**Gallus gallus GOLGA5, Golgin subfamily A member 5 [E1C947]**

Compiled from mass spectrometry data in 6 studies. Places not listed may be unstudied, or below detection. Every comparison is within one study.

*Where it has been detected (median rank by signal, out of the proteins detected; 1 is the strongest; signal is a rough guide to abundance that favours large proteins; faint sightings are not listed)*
bursa of Fabricius (Gallus gallus with Reticuloendotheliosis virus) — #1200 of 5600 (1 study)
DT40 cells — #2700 of 6100 (1 study)
liver — #2800 of 5300 (1 study)
midbrain — #3300 of 5800 (1 study)
chondrogenic micromass culture — #3700 of 5900 (1 study)
brain — #4200 of 6300 (1 study)

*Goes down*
day 6 vs day 1 of chondrogenic culture — chondrogenic micromass cultures from chicken embryonic limb bud chondroprogenitor cells — 1.8x (n=3)